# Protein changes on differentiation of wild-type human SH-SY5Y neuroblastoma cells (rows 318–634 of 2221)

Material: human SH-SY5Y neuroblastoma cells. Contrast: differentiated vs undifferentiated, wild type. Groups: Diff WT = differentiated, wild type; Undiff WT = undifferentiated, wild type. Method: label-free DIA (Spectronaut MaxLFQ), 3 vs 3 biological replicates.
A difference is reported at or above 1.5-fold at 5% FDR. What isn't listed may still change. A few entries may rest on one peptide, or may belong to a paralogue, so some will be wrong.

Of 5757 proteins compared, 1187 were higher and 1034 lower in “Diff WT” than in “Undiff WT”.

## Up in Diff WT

| gene name | description | fold |
| --- | --- | --- |
| CADM4 | Cell adhesion molecule 4 | 5.3× |
| RBP1 | Isoform of P09455, Retinol binding protein 1, cellular | 5.3× |
| TP53I11 | Tumor protein p53-inducible protein 11 | 5.3× |
| MCL1 | Induced myeloid leukemia cell differentiation protein Mcl-1 | 5.3× |
| ITPK1 | Inositol-tetrakisphosphate 1-kinase | 5.3× |
| NDUFAB1 | Acyl carrier protein, mitochondrial | 5.3× |
| CXADR | Coxsackievirus and adenovirus receptor | 5.3× |
| CUTA | Protein CutA | 5.2× |
| RBM20 | RNA-binding protein 20 | 5.2× |
| NOL4L | Nucleolar protein 4-like | 5.1× |
| ZNF428 | Zinc finger protein 428 | 5.1× |
| BBS1 | BBSome complex member BBS1 | 5.1× |
| NEO1 | Neogenin | 5.1× |
| MYO5A | Unconventional myosin-Va | 5× |
| HECTD4 | Isoform of Q9Y4D8, Probable E3 ubiquitin-protein ligase HECTD4 | 5× |
| ASAH1 | Acid ceramidase | 5× |
| CYFIP2 | Cytoplasmic FMR1-interacting protein 2 | 5× |
| NPY | Pro-neuropeptide Y | 5× |
| MAP1LC3A | Microtubule-associated protein 1 light chain 3 alpha | 5× |
| GLDC | Glycine dehydrogenase (decarboxylating), mitochondrial | 4.9× |
| GCFC2 | Intron Large complex component GCFC2 | 4.8× |
| KIF23 | Kinesin-like protein KIF23 | 4.8× |
| CACNA2D2 | Voltage-dependent calcium channel subunit alpha-2/delta-2 | 4.8× |
| DHRS1 | Dehydrogenase/reductase SDR family member 1 | 4.7× |
| CD200 | OX-2 membrane glycoprotein | 4.7× |
| STXBP1 | Syntaxin-binding protein 1 | 4.7× |
| GCA | Grancalcin | 4.6× |
| EPDR1 | Mammalian ependymin-related protein 1 | 4.6× |
| PPP3CB | Serine/threonine-protein phosphatase 2B catalytic subunit beta isoform | 4.6× |
| CLU | Clusterin | 4.6× |
| CLCN5 | H(+)/Cl(-) exchange transporter 5 | 4.6× |
| MVP | Major vault protein | 4.6× |
| ACTR3B | Actin-related protein 3B | 4.6× |
| SLC41A3 | Solute carrier family 41 member 3 | 4.6× |
| ASAP2 | Arf-GAP with SH3 domain, ANK repeat and PH domain-containing protein 2 | 4.6× |
| FBLN1 | Fibulin-1 | 4.5× |
| CCDC82 | Coiled-coil domain-containing protein 82 | 4.5× |
| TPPP3 | Tubulin polymerization-promoting protein family member 3 | 4.5× |
| CAMLG | Guided entry of tail-anchored proteins factor CAMLG | 4.5× |
| ICA1 | Islet cell autoantigen 1 | 4.5× |
| MEIS1 | Homeobox protein Meis1 | 4.4× |
| PCBD2 | Pterin-4-alpha-carbinolamine dehydratase 2 | 4.4× |
| PPM1E | Protein phosphatase 1E | 4.4× |
| DPYSL5 | Dihydropyrimidinase-related protein 5 | 4.4× |
| KBTBD11 | Kelch repeat and BTB domain-containing protein 11 | 4.4× |
| SLC27A1 | Long-chain fatty acid transport protein 1 | 4.4× |
| RAB39B | Ras-related protein Rab-39B | 4.4× |
| CYP4F3/CYP4F11/CYP4F12 | Cytochrome P450 4F3 | 4.3× |
| PLBD2 | Putative phospholipase B-like 2 | 4.3× |
| NUDT11 | Diphosphoinositol polyphosphate phosphohydrolase 3-beta | 4.2× |
| TSC22D1 | TSC22 domain family protein 1 | 4.2× |
| AGO3 | Protein argonaute-3 | 4.2× |
| CTIF | CBP80/20-dependent translation initiation factor | 4.2× |
| NAXD | ATP-dependent (S)-NAD(P)H-hydrate dehydratase | 4.2× |
| DICER1 | Endoribonuclease Dicer | 4.2× |
| UNC119 | Protein unc-119 homolog A | 4.2× |
| NQO2 | Ribosyldihydronicotinamide dehydrogenase [quinone] | 4.2× |
| APOL2 | Apolipoprotein L2 | 4.2× |
| SAP30L | Histone deacetylase complex subunit SAP30L | 4.2× |
| ATL1 | Atlastin-1 | 4.1× |
| CCS | Copper chaperone for superoxide dismutase | 4.1× |
| PPP1R21 | Protein phosphatase 1 regulatory subunit 21 | 4.1× |
| GNAO1 | Guanine nucleotide-binding protein G(o) subunit alpha | 4.1× |
| ANK2 | Ankyrin-2 | 4.1× |
| TTC19 | Tetratricopeptide repeat protein 19, mitochondrial | 4.1× |
| CLIP2 | CAP-Gly domain-containing linker protein 2 | 4× |
| CEND1 | Cell cycle exit and neuronal differentiation protein 1 | 4× |
| PTPRA | Receptor-type tyrosine-protein phosphatase alpha | 4× |
| ELAVL4 | ELAV-like protein 4 | 4× |
| PANX1 | Pannexin-1 | 4× |
| UNC13B | Protein unc-13 homolog B | 4× |
| SOS1 | Son of sevenless homolog 1 | 4× |
| MARF1 | Meiosis regulator and mRNA stability factor 1 | 3.9× |
| PPOX | Protoporphyrinogen oxidase | 3.9× |
| TSC1 | Hamartin | 3.9× |
| RNF170 | E3 ubiquitin-protein ligase RNF170 | 3.9× |
| FUCA1 | Tissue alpha-L-fucosidase | 3.9× |
| DPYSL3 | Dihydropyrimidinase-related protein 3 | 3.9× |
| HOXB8/HOXC8 | Homeobox protein Hox-B8 | 3.9× |
| RACGAP1 | Rac GTPase-activating protein 1 | 3.8× |
| LPCAT3 | Lysophospholipid acyltransferase 5 | 3.8× |
| ALS2 | Isoform of Q96Q42, Alsin | 3.8× |
| ISYNA1 | Inositol-3-phosphate synthase 1 | 3.8× |
| GDAP1 | Ganglioside-induced differentiation-associated protein 1 | 3.7× |
| ZNF358 | Zinc finger protein 358 | 3.7× |
| GAB2 | GRB2-associated-binding protein 2 | 3.7× |
| TCEAL5 | Transcription elongation factor A protein-like 5 | 3.7× |
| TUBB2B | Tubulin beta-2B chain | 3.7× |
| GOLT1B | Vesicle transport protein GOT1B | 3.7× |
| MAGED1 | Melanoma-associated antigen D1 | 3.7× |
| SELENOH | Selenoprotein H | 3.6× |
| CERS6 | Ceramide synthase 6 | 3.6× |
| GLT8D1 | Glycosyltransferase 8 domain-containing protein 1 | 3.6× |
| GSTT1 | Glutathione S-transferase theta-1 | 3.6× |
| CHP1 | Calcineurin B homologous protein 1 | 3.6× |
| DCLK1 | Serine/threonine-protein kinase DCLK1 | 3.5× |
| DLGAP4 | Disks large-associated protein 4 | 3.5× |
| PDK2 | [Pyruvate dehydrogenase (acetyl-transferring)] kinase isozyme 2, mitochondrial | 3.5× |
| SYNGR3 | Synaptogyrin-3 | 3.5× |
| KLF12 | Krueppel-like factor 12 | 3.5× |

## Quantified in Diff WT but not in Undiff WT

| gene | name | replicates detected |
| --- | --- | --- |
| KIAA1191 | Putative monooxygenase p33MONOX | 3/3 |
| KCNQ2 | Potassium voltage-gated channel subfamily KQT member 2 | 3/3 |
| ISLR | Immunoglobulin superfamily containing leucine-rich repeat protein | 3/3 |
| FSD1L | FSD1-like protein | 3/3 |
| NLGN3 | Neuroligin-3 | 3/3 |
| CNIH2 | Protein cornichon homolog 2 | 3/3 |
| STK33 | Serine/threonine-protein kinase 33 | 3/3 |
| KALRN | Kalirin | 3/3 |
| FBXO2 | F-box only protein 2 | 3/3 |
| NPTN | Neuroplastin | 3/3 |
| GATM | Glycine amidinotransferase, mitochondrial | 3/3 |
| FCHSD1 | F-BAR and double SH3 domains protein 1 | 3/3 |
| PDK1 | [Pyruvate dehydrogenase (acetyl-transferring)] kinase isozyme 1, mitochondrial | 3/3 |
| MEST | Mesoderm-specific transcript homolog protein | 3/3 |
| ITGA6 | Integrin alpha-6 | 3/3 |
| CCDC85C | Coiled-coil domain-containing protein 85C | 3/3 |
| AGRN | Agrin | 3/3 |
| RGS7 | Isoform of P49802, Regulator of G-protein-signaling 7 | 3/3 |
| AGPAT4 | 1-acyl-sn-glycerol-3-phosphate acyltransferase delta | 3/3 |
| SEC61A2 | Protein transport protein Sec61 subunit alpha isoform 2 | 3/3 |
| PIP4P2 | Type 2 phosphatidylinositol 4,5-bisphosphate 4-phosphatase | 3/3 |
| LDLR | Low-density lipoprotein receptor | 3/3 |
| SGIP1 | SH3-containing GRB2-like protein 3-interacting protein 1 | 3/3 |
| IL17RD | Interleukin-17 receptor D | 3/3 |
| ZNF608 | Zinc finger protein 608 | 3/3 |
| DPF3 | Zinc finger protein DPF3 | 3/3 |
| PCDHB10 | Protocadherin beta-10 | 3/3 |
| OSTM1 | Osteopetrosis-associated transmembrane protein 1 | 3/3 |
| INPP5F | Phosphatidylinositide phosphatase SAC2 | 3/3 |
| GRN | Progranulin | 3/3 |
| BBS9 | Protein PTHB1 | 3/3 |
| BLOC1S4 | Biogenesis of lysosome-related organelles complex 1 subunit 4 | 3/3 |
| NFASC | Neurofascin | 3/3 |
| ITGB5 | Integrin beta-5 | 3/3 |
| PLEKHA1 | Pleckstrin homology domain-containing family A member 1 | 3/3 |
| ZNRF2 | E3 ubiquitin-protein ligase ZNRF2 | 3/3 |
| SDC3 | Syndecan-3 | 3/3 |
| ATCAY | Caytaxin | 3/3 |
| MPPED2 | Metallophosphoesterase MPPED2 | 3/3 |
| GRK5 | G protein-coupled receptor kinase 5 | 3/3 |
| SETD1B | Histone-lysine N-methyltransferase SETD1B | 3/3 |
| OSCP1 | Protein OSCP1 | 3/3 |
| NYNRIN | Protein NYNRIN | 3/3 |
| IGF2 | Insulin-like growth factor 2 | 3/3 |
| MYT1 | Myelin transcription factor 1 | 3/3 |
| RASA2 | Ras GTPase-activating protein 2 | 3/3 |
| RNF139 | E3 ubiquitin-protein ligase RNF139 | 3/3 |
| SLC18A3 | Vesicular acetylcholine transporter | 3/3 |
| TBCK | TBC domain-containing protein kinase-like protein | 3/3 |
| RIPOR1 | Rho family-interacting cell polarization regulator 1 | 3/3 |
| TTC9 | Tetratricopeptide repeat protein 9A | 3/3 |
| ATXN1L | Ataxin-1-like | 3/3 |
| SLC4A8 | Electroneutral sodium bicarbonate exchanger 1 | 3/3 |
| DHRS11 | Dehydrogenase/reductase SDR family member 11 | 3/3 |
| CPLX1 | Complexin-1 | 3/3 |
| SQLE | Squalene monooxygenase | 3/3 |
| SBF2 | Myotubularin-related protein 13 | 3/3 |
| HOOK1 | Protein Hook homolog 1 | 3/3 |
| TAPT1 | Transmembrane anterior posterior transformation protein 1 homolog | 3/3 |
| CHRM3 | Muscarinic acetylcholine receptor M3 | 3/3 |
| CPNE4 | Copine-4 | 3/3 |
| GOLGA1 | Golgin subfamily A member 1 | 3/3 |
| ISLR2 | Immunoglobulin superfamily containing leucine-rich repeat protein 2 | 3/3 |
| RIGI | Antiviral innate immune response receptor RIG-I | 3/3 |
| RGMB | Repulsive guidance molecule B | 3/3 |
| ZNRF1 | E3 ubiquitin-protein ligase ZNRF1 | 3/3 |
| MPP3 | MAGUK p55 subfamily member 3 | 3/3 |
| ANKRD50 | Ankyrin repeat domain-containing protein 50 | 3/3 |
| LETMD1 | LETM1 domain-containing protein 1 | 3/3 |
| APLP2 | Amyloid beta precursor like protein 2 | 3/3 |
| POMGNT1 | Protein O-linked-mannose beta-1,2-N-acetylglucosaminyltransferase 1 | 3/3 |
| DOP1B | Protein DOP1B | 3/3 |
| GNB5 | Guanine nucleotide-binding protein subunit beta-5 | 3/3 |
| FGD6 | FYVE, RhoGEF and PH domain-containing protein 6 | 3/3 |
| SYT2 | Synaptotagmin-2 | 3/3 |
| MTCL1 | Microtubule cross-linking factor 1 | 3/3 |
| VRK3 | Serine/threonine-protein kinase VRK3 | 3/3 |
| GKAP1 | G kinase-anchoring protein 1 | 3/3 |
| ABL1 | Tyrosine-protein kinase ABL1 | 3/3 |
| CCDC106 | Coiled-coil domain-containing protein 106 | 3/3 |
| RECK | Reversion-inducing cysteine-rich protein with Kazal motifs | 3/3 |
| PNMA8C | Paraneoplastic antigen-like protein 8C | 3/3 |
| RYBP | RING1 and YY1-binding protein | 3/3 |
| WIPF3 | WAS/WASL-interacting protein family member 3 | 3/3 |
| ANKRD46 | Ankyrin repeat domain-containing protein 46 | 3/3 |
| TMEM63B | Mechanosensitive cation channel TMEM63B | 3/3 |
| CELF4 | CUGBP Elav-like family member 4 | 3/3 |
| R3HCC1L | Coiled-coil domain-containing protein R3HCC1L | 3/3 |
| PLXNB1 | Plexin-B1 | 3/3 |
| HGSNAT | Heparan-alpha-glucosaminide N-acetyltransferase | 3/3 |
| RAB28 | Ras-related protein Rab-28 | 3/3 |
| SUPT3H | Transcription initiation protein SPT3 homolog | 3/3 |
| SRGAP1 | SLIT-ROBO Rho GTPase-activating protein 1 | 3/3 |
| C6orf89 | Bombesin receptor-activated protein C6orf89 | 3/3 |
| EBF1 | Transcription factor COE1 | 3/3 |
| SEC14L1 | SEC14-like protein 1 | 3/3 |
| TSHZ3 | Teashirt homolog 3 | 3/3 |
| ZBTB18 | Zinc finger and BTB domain-containing protein 18 | 3/3 |
| USP30 | Ubiquitin carboxyl-terminal hydrolase 30 | 3/3 |

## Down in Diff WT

| gene | description | fold |
| --- | --- | --- |
| EMG1 | Ribosomal RNA small subunit methyltransferase NEP1 | 3.9× |
| CKS2 | Cyclin-dependent kinases regulatory subunit 2 | 3.9× |
| GPX8 | Probable glutathione peroxidase 8 | 3.9× |
| UTP15 | U3 small nucleolar RNA-associated protein 15 homolog | 3.9× |
| RRM1 | Ribonucleoside-diphosphate reductase large subunit | 3.9× |
| LDHA | L-lactate dehydrogenase A chain | 3.9× |
| SPART | Spartin | 3.9× |
| GPATCH4 | G patch domain-containing protein 4 | 3.9× |
| STK38L | Serine/threonine-protein kinase 38-like | 3.9× |
| CTH | Cystathionine gamma-lyase | 3.9× |
| SEPTIN10 | Septin-10 | 3.8× |
| CRYM | Ketimine reductase mu-crystallin | 3.8× |
| CYB561 | Transmembrane ascorbate-dependent reductase CYB561 | 3.8× |
| SERPINB7 | Serpin B7 | 3.8× |
| PDLIM4 | PDZ and LIM domain protein 4 | 3.8× |
| POLRMT | DNA-directed RNA polymerase, mitochondrial | 3.8× |
| PTGFRN | Prostaglandin F2 receptor negative regulator | 3.7× |
| GSE1 | Genetic suppressor element 1 | 3.7× |
| SDC1 | Syndecan-1 | 3.7× |
| SLC25A40 | Mitochondrial glutathione transporter SLC25A40 | 3.7× |
| PUS1 | Pseudouridylate synthase 1 homolog | 3.7× |
| CASP7 | Caspase-7 | 3.7× |
| ANXA4 | Annexin A4 | 3.6× |
| SCAF11 | Protein SCAF11 | 3.6× |
| TK1 | Thymidine kinase, cytosolic | 3.6× |
| IMPDH1 | Inosine-5'-monophosphate dehydrogenase 1 | 3.6× |
| ITGA2 | Integrin alpha-2 | 3.6× |
| ATP1B3 | Sodium/potassium-transporting ATPase subunit beta-3 | 3.6× |
| RBM19 | Probable RNA-binding protein 19 | 3.6× |
| STRA6 | Receptor for retinol uptake STRA6 | 3.6× |
| UTP4 | U3 small nucleolar RNA-associated protein 4 homolog | 3.6× |
| RIOK2 | Serine/threonine-protein kinase RIO2 | 3.6× |
| POLA1 | DNA polymerase alpha catalytic subunit | 3.6× |
| PALS2 | Protein PALS2 | 3.6× |
| EHD4 | EH domain-containing protein 4 | 3.5× |
| ASL | Argininosuccinate lyase | 3.5× |
| WDR75 | WD repeat-containing protein 75 | 3.5× |
| SHMT2 | Serine hydroxymethyltransferase, mitochondrial | 3.5× |
| BCHE | Cholinesterase | 3.5× |
| CSRP1 | Cysteine and glycine-rich protein 1 | 3.5× |
| LIMS1 | LIM and senescent cell antigen-like-containing domain protein 1 | 3.5× |
| LGALS3 | Galectin-3 | 3.5× |
| BZW2 | eIF5-mimic protein 1 | 3.5× |
| IL19 | Interleukin-19 | 3.5× |
| CCDC180 | Coiled-coil domain-containing protein 180 | 3.4× |
| LRRC41 | Leucine-rich repeat-containing protein 41 | 3.4× |
| BUD23 | 18S rRNA (guanine-N(7))-methyltransferase | 3.4× |
| LYAR | Cell growth-regulating nucleolar protein | 3.4× |
| CAD | Multifunctional protein CAD | 3.4× |
| VMA21 | Vacuolar ATPase assembly integral membrane protein VMA21 | 3.3× |
| TTLL12 | Tubulin--tyrosine ligase-like protein 12 | 3.3× |
| SLC7A1 | High affinity cationic amino acid transporter 1 | 3.3× |
| MAP3K20 | Mitogen-activated protein kinase kinase kinase 20 | 3.3× |
| WDR3 | WD repeat-containing protein 3 | 3.3× |
| RFX5 | DNA-binding protein RFX5 | 3.3× |
| TBX2 | T-box transcription factor TBX2 | 3.3× |
| SLC5A6 | Sodium-dependent multivitamin transporter | 3.3× |
| DDX21 | Nucleolar RNA helicase 2 | 3.3× |
| NOL6 | Nucleolar protein 6 | 3.3× |
| RAP1GAP2 | Rap1 GTPase-activating protein 2 | 3.3× |
| ZWINT | Outer kinetochore KNL1 complex subunit ZWINT | 3.3× |
| WDR46 | WD repeat-containing protein 46 | 3.2× |
| DSCC1 | Sister chromatid cohesion protein DCC1 | 3.2× |
| DPH6 | Diphthine--ammonia ligase | 3.2× |
| MGA | MAX gene-associated protein | 3.2× |
| MGME1 | Mitochondrial genome maintenance exonuclease 1 | 3.2× |
| CIP2A | Protein CIP2A | 3.2× |
| ZC3H8 | Zinc finger CCCH domain-containing protein 8 | 3.2× |
| BDH2 | Dehydrogenase/reductase SDR family member 6 | 3.2× |
| CYGB | Cytoglobin | 3.2× |
| MLLT1 | Protein ENL | 3.2× |
| FERMT2 | Fermitin family homolog 2 | 3.2× |
| PM20D2 | Xaa-Arg dipeptidase | 3.1× |
| PEX3 | Peroxisomal biogenesis factor 3 | 3.1× |
| VCL | Vinculin | 3.1× |
| AARSD1 | Alanyl-tRNA editing protein Aarsd1 | 3.1× |
| PAICS | Bifunctional phosphoribosylaminoimidazole carboxylase/phosphoribosylaminoimidazole succinocarboxamide synthetase | 3.1× |
| TBL3 | Transducin beta-like protein 3 | 3.1× |
| NHERF2 | Na(+)/H(+) exchange regulatory cofactor NHE-RF2 | 3.1× |
| MSRB2 | Methionine-R-sulfoxide reductase B2, mitochondrial | 3.1× |
| ACY1 | Aminoacylase-1 | 3.1× |
| SLX9 | Ribosome biogenesis protein SLX9 homolog | 3.1× |
| CLTCL1 | Clathrin heavy chain 2 | 3.1× |
| BAZ1A | Bromodomain adjacent to zinc finger domain protein 1A | 3.1× |
| S100A11 | Protein S100-A11 | 3.1× |
| MTFP1 | Mitochondrial fission process protein 1 | 3.1× |
| COQ8A | Atypical kinase COQ8A, mitochondrial | 3.1× |
| WDR12 | Ribosome biogenesis protein WDR12 | 3× |
| NGDN | Isoform of Q8NEJ9, Neuroguidin | 3× |
| ZYX | Zyxin | 3× |
| ECE1 | Endothelin-converting enzyme 1 | 3× |
| NEU1 | Sialidase-1 | 3× |
| XPR1 | Solute carrier family 53 member 1 | 3× |
| MCAM | Cell surface glycoprotein MUC18 | 3× |
| EPPK1 | Epiplakin | 3× |
| NOB1 | RNA-binding protein NOB1 | 3× |
| DCXR | L-xylulose reductase | 3× |
| TP53I3 | Quinone oxidoreductase PIG3 | 3× |
| PRXL2B | Isoform of Q8TBF2, Prostamide/prostaglandin F synthase | 3× |
| PKM | Pyruvate kinase PKM | 2.9× |

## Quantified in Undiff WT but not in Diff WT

| gene | protein | replicates detected |
| --- | --- | --- |
| GBP4 | Guanylate-binding protein 4 | 3/3 |
| MITD1 | MIT domain-containing protein 1 | 3/3 |
| WRN | Bifunctional 3'-5' exonuclease/ATP-dependent helicase WRN | 3/3 |
| TMEM168 | Transmembrane protein 168 | 3/3 |
| ITPR3 | Inositol 1,4,5-trisphosphate-gated calcium channel ITPR3 | 3/3 |
| SPRY1 | Protein sprouty homolog 1 | 3/3 |
| SLC26A2 | Sulfate transporter | 3/3 |
| SLC44A1 | Choline transporter-like protein 1 | 3/3 |
| RPUSD3 | Mitochondrial mRNA pseudouridine synthase RPUSD3 | 3/3 |
| TRUB2 | Pseudouridylate synthase TRUB2, mitochondrial | 3/3 |
| SINHCAF | SIN3-HDAC complex-associated factor | 3/3 |
| MAN1A2 | Mannosyl-oligosaccharide 1,2-alpha-mannosidase IB | 3/3 |
| GALNT11 | Polypeptide N-acetylgalactosaminyltransferase 11 | 3/3 |
| SYNE3 | Nesprin-3 | 3/3 |
| HDDC3 | Guanosine-3',5'-bis(diphosphate) 3'-pyrophosphohydrolase MESH1 | 3/3 |
| CASP2 | Caspase-2 | 3/3 |
| BCOR | BCL-6 corepressor | 3/3 |
| NAT1 | Arylamine N-acetyltransferase 1 | 3/3 |